**Escherichia coli ydfI (Uncharacterized oxidoreductase YdfI)**

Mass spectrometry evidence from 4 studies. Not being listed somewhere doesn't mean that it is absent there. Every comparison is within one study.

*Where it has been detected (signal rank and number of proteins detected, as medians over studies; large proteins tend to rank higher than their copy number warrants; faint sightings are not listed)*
- cultured cells  no. 1500 of 2100 (1 study)
- biofilm  no. 1600 of 2500 (1 study)

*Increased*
- hfq deletion vs wild type, in Escherichia coli K-12 MG1655 cells grown in Gutnick minimal medium and nitrogen-starved for 24 h: 2.2x (n=3)

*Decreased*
- nitroxoline-resistant mutant M7 vs wild type, in Escherichia coli ATCC 25922 grown to early stationary phase in Mueller-Hinton broth: 1.9x (n=4)